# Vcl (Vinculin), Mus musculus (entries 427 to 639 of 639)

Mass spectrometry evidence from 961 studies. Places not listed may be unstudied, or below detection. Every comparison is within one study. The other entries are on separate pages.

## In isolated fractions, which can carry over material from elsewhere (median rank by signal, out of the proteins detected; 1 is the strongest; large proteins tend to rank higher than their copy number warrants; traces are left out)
- bone marrow, cytoplasm: rank 340 of 7300 (1 study)
- GT1-7 cells, light organelle pellet: rank 240 of 3500 (1 study)
- pancreas, soluble fraction: rank 260 of 4000 (1 study)
- Melan-a cells, culture medium: rank 120 of 850 (1 study)
- kidney, nuclear extract: rank 370 of 7200 (1 study)
- dermal fibroblasts, culture medium: rank 99 of 510 (3 studies, 34 to 110)
- HCA1 hepatocellular carcinoma cells, extracellular vesicles: rank 110 of 560 (1 study)
- intestinal organoids, mitochondria: rank 230 of 2700 (1 study)
- skeletal muscle, myofibrillar fraction: rank 160 of 1100 (1 study)
- cortical cultures, culture medium: rank 240 of 2500 (1 study)
- Tm1 cells, culture medium: rank 150 of 940 (1 study)
- mesothelial cells, cytosol: rank 320 of 4200 (1 study)
- heart, membranes: rank 300 of 3800 (2 studies, 53 to 550)
- bone marrow-derived dendritic cells, phagosomes: rank 230 of 2300 (1 study)
- MH-S cells, extracellular vesicles: rank 320 of 4300 (1 study)
- testis, 80S ribosomes: rank 190 of 1400 (1 study)
- keratinocytes, culture medium: rank 98 of 330 (1 study)
- C2C12 cells, nucleus: rank 420 of 5800 (1 study)
- hepatocytes, culture medium: rank 210 of 1400 (1 study)
- heart, integral membranes: rank 190 of 1100 (1 study)
- pancreatic cancer cells, cell surface: rank 150 of 590 (1 study)
- embryonic stem cells, cytosol: rank 350 of 3300 (1 study)
- cytotoxic T cells, extracellular vesicles: rank 240 of 1500 (1 study)
- Matrigel, extracellular matrix: rank 140 of 460 (1 study)
- liver, nuclear extract: rank 530 of 6500 (1 study)
- primary hepatocytes, culture medium: rank 370 of 2900 (1 study)
- placenta, extracellular vesicles: rank 250 of 1200 (1 study)
- reprogrammed hepatocytes, culture medium: rank 300 of 1700 (1 study)
- MC38 cells, culture medium: rank 310 of 1800 (1 study)
- brain, synaptic vesicles: rank 420 of 3100 (1 study)
- Melan-A cells, extracellular vesicles: rank 220 of 830 (1 study)
- liver, cytoplasm: rank 640 of 6600 (1 study)
- kidney, extracted fraction: rank 390 of 2300 (1 study)
- striatum, synaptosomes: rank 710 of 7800 (1 study)
- hippocampus, synaptosomes: rank 560 of 4800 (3 studies, 220 to 2100)
- heart, mitochondria: rank 360 of 2000 (3 studies, 160 to 520)
- skeletal muscle, soluble fraction: rank 450 of 3100 (1 study)
- spleen, integral membranes: rank 380 of 2200 (1 study)
- Engelbreth-Holm-Swarm sarcoma, extracellular matrix: rank 330 of 1600 (1 study)
- embryonic stem cells, cell surface: rank 260 of 1000 (1 study)
- tail tendon, soluble fraction: rank 430 of 2600 (1 study)
- E0771 LM2 cells, plasma membrane: rank 560 of 3300 (1 study)
- skeletal muscle, insoluble fraction: rank 410 of 1800 (1 study)
- cancer-associated fibroblasts, culture medium: rank 570 of 3400 (1 study)
- dental epithelium, nucleus: rank 440 of 2000 (1 study)
- tail tendon, high salt/SDS extract: rank 340 of 1100 (1 study)
- brain, synaptoneurosomes: rank 680 of 4300 (1 study)
- brain, membranes: rank 700 of 4300 (2 studies, 690 to 720)
- small intestinal epithelial cells, membranes: rank 920 of 6400 (1 study)
- primary hepatocytes, insoluble fraction: rank 540 of 2200 (1 study)
- bone marrow, membranes: rank 1100 of 8500 (1 study)
- stem cells, chromatin: rank 800 of 4300 (1 study)
- embryonic stem cells, nucleus: rank 800 of 4200 (1 study)
- striatum synaptosomes, synaptosomes: rank 620 of 2500 (1 study)
- hepatic stellate cells, membranes: rank 780 of 3900 (1 study)
- liver, mitochondria: rank 570 of 2000 (1 study)
- liver, nucleus: rank 680 of 2800 (1 study)
- brain endothelial cells, extracellular vesicles: rank 930 of 4900 (1 study)
- liver, extracellular matrix: rank 750 of 2800 (1 study)
- hippocampus, cytosol: rank 1300 of 7800 (1 study)
- brain, extracellular vesicles: rank 810 of 2900 (2 studies, 540 to 1100)
- cerebral cortex, cytosol: rank 1500 of 8200 (1 study)
- cerebral cortex, synaptosomes: rank 1400 of 6400 (2 studies, 660 to 2100)
- embryonic stem cells, chromatin: rank 1400 of 5600 (2 studies, 810 to 2000)
- brain and spinal cord, myelin: rank 1200 of 4400 (1 study)
- mesothelial cells, membranes: rank 1700 of 6000 (1 study)

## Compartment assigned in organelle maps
- cytosol: RAW264.7 cells
- actin-binding proteins: cortical neurons, primary neurons

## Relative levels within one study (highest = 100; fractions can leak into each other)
- mesangial cells 100, podocytes 11, glomerular endothelial cells 10
- lung 100, spleen 72, heart 70, kidney 55, down to telencephalon 41
- kidney 100, liver 77, brain 44
- intestinal smooth muscle 100, intestinal crypt (Paneth cell-enriched) 14, intestinal villus 12
- lung 100, spleen 4, kidney 1, thymus 1
- tendon 100, muscle-tendon junction 40, skeletal muscle 33
- cultured microglia 100, BV-2 cells 48, microglia 44
- kidney 100, liver 77, brain 45
- stomach 100, heart 94, lung 82, large intestine 73, down to brain 9
- sciatic nerve 100, paw skin 53, dorsal root ganglion 42, dorsal spinal cord 15
- fractions of neural stem cells: cytosol 100, whole 71, nucleus 49
- fractions of 4T1 cells: motile vesicles 100, large extracellular vesicles 84, 2800 g pellet 79, blebbisomes 73, down to small extracellular vesicles 42

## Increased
- blastocyst vs full-grown oocyte — blastocysts from C57BL/6J female x PWK/PhJ male mice, cultured in vitro from 8-cell embryos vs full-grown oocytes of C57BL/6J female mice — 2.3x (n=2)
- HFpEF model (high-fat diet plus angiotensin II, vehicle) vs sham control on chow — blood plasma of aged female C57BL/6J mice — 1.7x (n=6)
- Compound 27 Elovl1 inhibitor (7 days) vs vehicle — membrane fraction of bone marrow cells from INR leukemic mice co-cultured with bone marrow endothelial cells — 1.6x (n=3)
- Dot1l knockout vs wild type — mouse CD8 T cells activated and expanded in culture for 8 days — 1.5x (n=4)
- CAP1 knockout (Nestin-Cre) vs wild type — cerebral cortex of E18.5 mouse embryos with floxed Cap1 alleles — 2.4x (n=4)
- C. rodentium-attached vs non-attached cells, wild-type infection at 6 dpi — EpCAM+ colonic epithelial cells sorted from distal colon of C57BL/6 mice — 1.6x (n=3)
- lysolecithin lesion at 14 dpi vs no injection — corpus callosum of mice — 1.6x (n=5)
- 72 h of epiblast-like cell induction vs untreated — mouse embryonic stem cells (E14TG2a) differentiated towards epiblast-like cells — 2x (n=4)
- serum/LIF steady state vs 2iL ground state — mouse E14Tg2a embryonic stem cells — 2x (n=3)
- epiblast-like cells (48 h differentiation) vs naive embryonic stem cells, both wild type — epiblast-like cells differentiated for 48 h from mouse J1 embryonic stem cells vs naive mouse J1 embryonic stem cells cultured in 2i/LIF — 2.3x (n=3)
- Ctu1 knockout vs control, both with 50 nM rapamycin — mouse EPP2 pancreatic cancer cells with doxycycline-induced Cas9 — 1.5x (n=5)
- day 4 neutrophils vs day 0 progenitors, control cells — neutrophils differentiated from mouse Hoxb8 cells for 4 days vs mouse Hoxb8 cell-derived progenitors, before differentiation — 2.8x (n=3)
- 4-OHT-induced Cdk8 deletion (Cdk8/19 knockout) vs ethanol vehicle — small intestinal organoids from VillinCreER T2 Cdk8 flox/flox Cdk19 knockout mice — 1.5x (n=3)
- unilateral ureteral obstruction vs sham operation — kidney of adult mice — 2.5x (n=5)
- Pkd1nl/nl vs wild type — extracted fraction of kidneys from mice — 2.5x (n=4)
- K6W-Ub transgenic vs wild type, at postnatal day 1 — whole lenses of postnatal day 1 C57BL/6J mice — 1.5x (n=3)
- hepatocyte-specific HyD-LIR-Venus expression (Alb-Cre) vs HyD-LIR flox/flox control without Cre — livers of 5-week-old HyD-LIR flox/flox mice — 1.5x
- NRF1 knockout vs control — liver of adult C57BL/6 mice — 2.8x (n=12)
- high-fat diet vs regular chow diet, 3 months — liver of Ldlr-deficient mice — 1.7x (n=6)
- hepatocyte-specific Atg7 knockout vs control — cytoplasmic fraction of livers from 3-month-old C57BL/6 mice — 2.3x
- hepatocyte Atg7 knockout with p62 S351A vs control — cytoplasmic fraction of livers from 3-month-old C57BL/6 mice — 2.1x
- lean-mouse adipocyte EVs (SEC) vs vehicle — SILAC heavy-labelled mouse MIN6 insulinoma cells — 1.5x (n=4)
- lean-mouse adipocyte EVs (ultracentrifugation) vs vehicle — SILAC heavy-labelled mouse MIN6 insulinoma cells — 1.6x (n=4)
- obese-mouse adipocyte EVs (ultracentrifugation) vs vehicle — SILAC heavy-labelled mouse MIN6 insulinoma cells — 1.6x (n=4)
- 4F mini-oocytes (day 21) vs in vivo fully grown oocytes — oocyte-like cells (mini-oocytes) induced in culture from mouse embryonic stem cells vs fully grown oocytes collected from ovaries of mice — 2.2x (n=3)
- 8F mini-oocytes (day 21) vs in vivo fully grown oocytes — oocyte-like cells (mini-oocytes) induced in culture from mouse embryonic stem cells vs fully grown oocytes collected from ovaries of mice — 2.9x (n=3)
- monocytic MDSC vs TAM — purified monocytic myeloid-derived suppressor cells differentiated ex vivo from bone marrow of C57BL/6 mice vs ex vivo differentiated bone marrow-derived myeloid cells of C57BL/6 mice cultured in B16F0-MCSF conditioned medium — 4.5x (n=3)
- cycloheximide vs control — mouse NIH/3T3 fibroblasts — 1.8x (n=4)
- beta-cell Vps41 knockout vs floxed control — pancreatic islets of female mice — 1.5x (n=3)
- AdipoR1 knockout vs wild type — neural retina of mice — 2.1x (n=6)
- rd10 retinal degeneration vs wild type — retinas of young adult C57BL/6J mice raised in the dark until P28 then in cyclic light — 2x (n=6)
- round spermatids vs late diplotene spermatocytes — sorted male germ cells from mouse testis — 1.6x (n=3)
- human aromatase overexpression (AROM+) vs wild type — testis of 11-month-old male mice — 1.7x (n=3)

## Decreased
- high-fat diet vs normal chow diet — aorta arch of adult male Ldlr-/- mice — 1.5x (n=5)
- angiotensin II infusion vs saline — aorta segments of adult male Apoe-/- mice — 2.6x (n=48)
- angiotensin II infusion vs saline — aorta segments of adult male Ldlr-/- mice — 1.9x (n=48)
- high-fat diet vs regular chow diet, 6 months — aorta of Ldlr-deficient mice — 1.9x (n=4)
- LPS + IL-4 stimulation vs naive — primary B cells from mouse lymph nodes, activated in culture — 2.1x (n=3)
- LPS and IL-4 (24 h) vs naive — CD19+ B cells sorted from lymph nodes of adult C57BL/6 mice — 2x (n=3)
- TLR9 ligand added vs none, in wild-type B cells stimulated with anti-IgM and anti-CD40 — splenic CD23+ B cells from mice, purified and stimulated in vitro — 1.5x (n=4)
- TLR9 ligand added vs none, in Rock1 knockout B cells stimulated with anti-IgM and anti-CD40 — splenic CD23+ B cells from mice, purified and stimulated in vitro — 1.5x (n=4)
- anti-CD40 + IL-4 (40 h) vs naive — B cells purified from lymph nodes of adult C57BL/6 mice — 2.2x (n=3)
- anti-IgM + anti-CD40 + IL-4 (40 h) vs naive — B cells purified from lymph nodes of adult C57BL/6 mice — 1.5x (n=3)
- 5 days after Trypanosoma brucei brucei infection vs before infection, in haptoglobin-knockout mice — blood plasma of haptoglobin-knockout mice — 1.7x (n=4)
- chronic inflammation vs control, in CD11b-low precursors — Ly6C-high CD11b-low monocytes (homeostatic osteoclast precursors) sorted from bone marrow of mice — 1.6x (n=4)
- unstable plaque vs healthy plaque-free artery — carotid artery and aortic vessel segments of ApoE-/- C57BL/6J mice on a high-fat diet after tandem stenosis surgery — 2.6x (n=8)
- FOXK1 overexpression vs empty vector, both activated with CD3/CD28 for 48 h — primary CD4+ T cells from mice transduced with a Foxk1 vector vs primary CD4+ T cells from mice transduced with an empty vector — 1.8x (n=4)
- neonatal vs normal-hearing adult — cochleae of male BALB/c mice vs cochleae of adult male BALB/c mice — 2.9x (n=3)
- wild-type C. rodentium-attached cells (6 dpi) vs uninfected — EpCAM+ colonic epithelial cells sorted from distal colon of C57BL/6 mice — 1.5x (n=3)
- CRM12 C. rodentium-attached cells (6 dpi) vs uninfected — EpCAM+ colonic epithelial cells sorted from distal colon of C57BL/6 mice — 1.4x (n=3)
- CYLD-deficient vs wild-type, day 3 of reprogramming — mouse embryonic fibroblasts and early iPSC colonies during reprogramming with Yamanaka factors — 1.6x (n=3)
- CYLD-deficient vs wild-type, day 4 of reprogramming — mouse embryonic fibroblasts and early iPSC colonies during reprogramming with Yamanaka factors — 2.9x (n=3)
- day 3 vs day 0 of reprogramming, CYLD-deficient — mouse embryonic fibroblasts and early iPSC colonies during reprogramming with Yamanaka factors — 1.7x (n=3)
- Dmxl1 and Dmxl2 double knockout vs control sgRNA — conditioned Opti-MEM medium (secretome) of doxycycline-induced Cas9 mouse embryonic fibroblasts — 2x (n=5)
- 48 h vs 0 h — mouse embryonic stem cell-derived gastruloids — 1.9x (n=3)
- 72 h vs 0 h — mouse embryonic stem cell-derived gastruloids — 1.9x (n=3)
- 96 h vs 0 h — mouse embryonic stem cell-derived gastruloids — 2.1x (n=3)
- 120 h vs 0 h — mouse embryonic stem cell-derived gastruloids — 2x (n=3)
- Ssbp1 knockout vs control — ultrapure mitochondria isolated from hearts of 17-week-old mice — 2.1x (n=5)
- Kras G12D induction (doxycycline 24 h) vs uninduced — RNA-crosslinked protein interface fraction (OOPS) of mouse iKras pancreatic ductal adenocarcinoma cells — 1.6x (n=6)
- wild-type Citrobacter rodentium infection vs uninfected — intestinal epithelial cells isolated from the colon of mice — 2x (n=2)
- AML1-ETO-driven vs MLL-AF9-driven leukemia — leukemia stem cell-enriched GFP+Kit+ bone marrow cells from mice transplanted with LSK cells transduced with an oncogene — 3.3x (n=4)
- Slc6a6 (TauT) knockout vs wild type — Lin-negative leukemia stem cells sorted from spleens of leukemic mice — 1.6x (n=5)
- p62 T352A knock-in vs p62 wild type, both with hepatocyte Atg7 knockout — cytoplasmic fraction of livers from 3-month-old C57BL/6 mice — 1.9x
- bleomycin vs saline, in Vcan heterozygous mice — lung tissue of mice — 1.7x (n=3)
- E15.5 vs E14 — neocortex lysate of CD-1 mice — 1.8x (n=3)
- postnatal day 15 vs day 10 — oocytes isolated from mouse ovaries — 1.6x (n=6)
- Ube2h conditional knockout (Vav1-Cre) vs wild type — sorted blood reticulocytes of mice — 1.3x (n=3)
- smooth muscle-specific LRP1 knockout vs wild type — superior mesenteric artery of 14-week-old mice — 1.5x (n=4)

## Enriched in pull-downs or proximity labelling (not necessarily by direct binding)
- FLNc d18-21 pull-down vs FLNc d1-3 pull-down — pull-downs with recombinant human FLNc domains from lysates of differentiated mouse C2 myotubes — 4x (n=5)
- anti-GR pull-down vs IgG pull-down, in wild-type cells — anti-GR ChIP pull-downs from mouse embryonic fibroblasts — 2.5x (n=3)
- EGFP-Fis1 pull-down vs EGFP-OMP25 pull-down — anti-GFP pull-downs from mouse fibroblasts expressing EGFP-tagged bait — quantified only in Fis1 bait (n=3)
- BirA*-LPP proximity labelling vs BirA* alone — streptavidin pull-downs of biotinylated proteins from mouse im-PSC-C2 pancreatic fibroblasts — 6.2x (n=3)
- BirA*-ponsin proximity labelling vs BirA* alone — streptavidin pull-downs of biotinylated proteins from mouse im-PSC-C2 pancreatic fibroblasts — 33x (n=3)
- BirA*-TRIP6 proximity labelling vs BirA* alone — streptavidin pull-downs of biotinylated proteins from mouse im-PSC-C2 pancreatic fibroblasts — 3x (n=3)
- GR ChIP vs IgG ChIP, high-fat diet — anti-GR chromatin pull-downs from liver of mice on a high-fat diet vs anti-IgG chromatin pull-downs from liver of mice on a high-fat diet — 4.4x (n=3)

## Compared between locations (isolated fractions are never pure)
- MoVes vs small EVs — extracellular vesicles from mouse 4T1 breast cancer cells — 2.7x higher (n=3)
- brain capillary fraction vs whole brain lysate — Mus musculus — 2.5x higher (n=4)
- isolated brain endothelial cells vs full brain tissue — Mus musculus — 10x higher (n=4)
- GFP-positive interneurons vs GFP-negative cells, both from sham mice — Mus musculus — 1.9x lower (n=6)
- distal vs proximal colon epithelium — Mus musculus — 1.5x higher (n=4)
- dorsal spinal cord vs dorsal root ganglia — Mus musculus — 2.8x lower (n=6)
- nuclear extract vs cytosolic fraction — fractions of E14 mouse embryonic stem cells — 4.5x lower (n=2)
- crypt region (Paneth cell-enriched) vs smooth muscle — laser-capture microdissected regions of mouse small intestine — 7x lower (n=3)
- kidney vs brain — Mus musculus — 2.2x higher (n=2)
- kidney vs liver, ZT7 — Mus musculus nuclear extract — 2.4x higher (n=3)
- liver vs brain — Mus musculus — 1.7x higher (n=2)
- lung vs kidney — Mus musculus — 130x higher (n=3)
- lung vs liver — Mus musculus membranes — 37x higher (n=3)
- lung vs liver, ZT7 — Mus musculus nuclear extract — 8.2x higher (n=3)
- lung vs liver, ZT10 — Mus musculus nuclear extract — 11x higher (n=3)
- mesangial cells vs endothelial cells — Mus musculus — 9.6x higher (n=5)
- nucleus vs cytosol — mouse neural stem cells — 2.1x lower (n=4)
- sorted mast cells vs total peritoneal exudate cells — Mus musculus — 4.5x higher (n=6)
- type IIb vs type I fibers — myosin-heavy-chain-immunolabeled, laser-microdissected skeletal muscle fibers from soleus and tibialis anterior of wild-type mice — 3.5x lower (n=15)
- type IIx vs type IIb fibers — myosin-heavy-chain-immunolabeled, laser-microdissected skeletal muscle fibers from soleus and tibialis anterior of wild-type mice — 2.9x higher (n=13)
- epithelial cell-enriched fraction vs whole jejunum tissue — Mus musculus — 4.3x lower (n=9)
- tendon vs central muscle — soleus muscle of mice, dissected into parts — 2.9x higher (n=4)
- tendon vs muscle-tendon junction — soleus muscle of mice, dissected into parts — 2.3x higher (n=4)
- thymus vs spleen — Mus musculus — 23x lower (n=3)

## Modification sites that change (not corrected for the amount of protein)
- C985 S-nitrosylation (Q64727): Adh5 knockout vs wild type, both PBS-treated — lung of adult C57BL/6J mice — 1.3x higher (n=3)
- S272 phosphorylation (Q64727): 32 °C vs 37 °C, both in 350 mOsm/l medium — quiescent primary lung fibroblasts from mice, grown to confluence in culture — 2.4x lower (n=2)
- S290 phosphorylation (Q64727): BCNU and auranofin (2 h) vs untreated, both without insulin — 3T3-L1 adipocytes differentiated in culture from fibroblasts — 1.5x lower (n=4)
- S290 phosphorylation (Q64727): dexamethasone vs untreated, both unstimulated — mouse 3T3-L1 adipocytes differentiated in culture — 1.5x lower (n=4)
- S290 phosphorylation (Q64727): Fgfr2 lacking exon 18 overexpression vs GFP — mouse NMuMG mammary epithelial cells stably expressing the indicated construct — 1.7x lower (n=4)
- S290 phosphorylation (Q64727): Fgfr2 lacking exon 18 vs full-length Fgfr2 — mouse NMuMG mammary epithelial cells stably expressing the indicated construct — 2.1x lower (n=4)
- S290 phosphorylation (Q64727): Fgfr2 lacking exon 18 fused to Bicc1 vs full-length Fgfr2 fused to Bicc1 — mouse NMuMG mammary epithelial cells stably expressing the indicated construct — 2.3x lower (n=3)
- S346 phosphorylation (Q64727): 72 h of epiblast-like cell induction vs untreated — mouse embryonic stem cells (E14TG2a) differentiated towards epiblast-like cells — quantified only in 72 h (n=4)
- S346 phosphorylation (Q64727): ErbB2 knock-in with ERRα knockout vs wild type — hearts of 15-week-old male FVB mice — 1.5x higher (n=5)
- S346 phosphorylation (Q64727): Fgfr2 lacking exon 18 overexpression vs GFP — mouse NMuMG mammary epithelial cells stably expressing the indicated construct — 2.8x lower (n=4)
- S346 phosphorylation (Q64727): Fgfr2 lacking exon 18 vs full-length Fgfr2 — mouse NMuMG mammary epithelial cells stably expressing the indicated construct — 2.8x lower (n=4)
- S346 phosphorylation (Q64727): Fgfr2 lacking exon 18 fused to Bicc1 vs full-length Fgfr2 fused to Bicc1 — mouse NMuMG mammary epithelial cells stably expressing the indicated construct — 2.4x lower (n=3)
- S434 phosphorylation (Q64727): dexamethasone vs untreated, both unstimulated — mouse 3T3-L1 adipocytes differentiated in culture — 1.6x lower (n=4)
- S579 phosphorylation (Q64727): dexamethasone vs untreated, both insulin-stimulated — mouse 3T3-L1 adipocytes differentiated in culture — 1.7x lower (n=4)
- S579 phosphorylation (Q64727): TNF vs untreated, both insulin-stimulated — mouse 3T3-L1 adipocytes differentiated in culture — 1.7x lower (n=4)
- S579 phosphorylation (Q64727): dexamethasone vs untreated, both unstimulated — mouse 3T3-L1 adipocytes differentiated in culture — 2x lower (n=4)
- S579 phosphorylation (Q64727): TNF vs untreated, both unstimulated — mouse 3T3-L1 adipocytes differentiated in culture — 1.9x lower (n=4)
- S579 phosphorylation (Q64727): human ULK1 re-expression vs vector control, both starved in HBSS — ULK1/ULK2 double knockout mouse embryonic fibroblasts — 2.8x higher (n=5)
- S600 phosphorylation (Q64727): 450 mOsm/l medium vs 350 mOsm/l control, both at 37 °C — quiescent primary lung fibroblasts from mice, grown to confluence in culture — 1.4x higher (n=2)
- S721 phosphorylation (Q64727): 32 °C vs 37 °C, both in 350 mOsm/l medium — quiescent primary lung fibroblasts from mice, grown to confluence in culture — 1.9x lower (n=2)
- S726 phosphorylation (Q64727): human ULK1 re-expression vs vector control, both starved in HBSS — ULK1/ULK2 double knockout mouse embryonic fibroblasts — 4x higher (n=5)
- S787 phosphorylation (Q64727): 450 mOsm/l medium vs 350 mOsm/l control, both at 37 °C — quiescent primary lung fibroblasts from mice, grown to confluence in culture — 2.2x higher (n=2)
- S816 phosphorylation (Q64727): human ULK1 re-expression vs vector control, both starved in HBSS — ULK1/ULK2 double knockout mouse embryonic fibroblasts — 11x higher (n=5)
- S97 phosphorylation (Q64727): ErbB2 knock-in with ERRα knockout vs wild type — hearts of 15-week-old male FVB mice — 2.4x higher (n=5)
- T604 phosphorylation (Q64727): Fgfr2 lacking exon 18 overexpression vs GFP — mouse NMuMG mammary epithelial cells stably expressing the indicated construct — 2.7x lower (n=4)
- T604 phosphorylation (Q64727): Fgfr2 lacking exon 18 vs full-length Fgfr2 — mouse NMuMG mammary epithelial cells stably expressing the indicated construct — 2.3x lower (n=4)
- Y692 phosphotyrosine (Q64727): Fgfr2 lacking exon 18 vs full-length Fgfr2 — mouse NMuMG mammary epithelial cells stably expressing the indicated construct — 3.9x lower (n=3)
- Y822 phosphorylation (Q64727): chronic insulin vs untreated, both insulin-stimulated — mouse 3T3-L1 adipocytes differentiated in culture — 2x higher (n=4)
- Y822 phosphorylation (Q64727): dexamethasone vs untreated, both unstimulated — mouse 3T3-L1 adipocytes differentiated in culture — 1.6x lower (n=4)
- Y822 phosphorylation (Q64727): Fgfr2 lacking exon 18 fused to Bicc1 vs full-length Fgfr2 fused to Bicc1 — mouse NMuMG mammary epithelial cells stably expressing the indicated construct — 1.5x lower (n=3)
- Y822 phosphotyrosine (Q64727): Fgfr2 lacking exon 18 vs full-length Fgfr2 — mouse NMuMG mammary epithelial cells stably expressing the indicated construct — 4.2x lower (n=3)